# Aladin (Aladin) in Drosophila melanogaster

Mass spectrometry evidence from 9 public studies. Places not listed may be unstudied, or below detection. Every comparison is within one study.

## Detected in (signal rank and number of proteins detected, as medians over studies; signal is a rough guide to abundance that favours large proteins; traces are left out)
- S2R+ cells	no. 2100 of 4200 (1 study)
- prepupa	no. 2900 of 6900 (1 study)
- larva	no. 3000 of 5100 (2 studies, 2600 to 3300)

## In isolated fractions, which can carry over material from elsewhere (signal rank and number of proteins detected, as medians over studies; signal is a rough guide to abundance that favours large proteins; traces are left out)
- embryo, nuclear matrix	no. 120 of 1300 (1 study)
- Kc167 cells, nucleus	no. 310 of 3600 (1 study)
- embryo, nucleus	no. 340 of 3600 (1 study)
- L2-4 cells, chromatin	no. 890 of 3400 (1 study)
- S2 cells, lipid droplets	no. 1200 of 4100 (1 study)

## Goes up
- P. entomophila infection (16 h) vs uninfected [dissected guts of adult female Drosophila melanogaster]: 1.5-fold (n=5)